# Drosophila melanogaster CG5543, Gastrulation defective protein 1 homolog [Q9W1J3]

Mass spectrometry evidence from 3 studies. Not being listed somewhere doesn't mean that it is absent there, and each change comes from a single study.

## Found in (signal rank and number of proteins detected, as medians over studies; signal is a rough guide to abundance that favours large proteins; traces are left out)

preblastoderm embryo extract  rank 1400 of 2500 (1 study)
testis  rank 3600 of 5700 (1 study)
prepupa  rank 4500 of 6900 (1 study)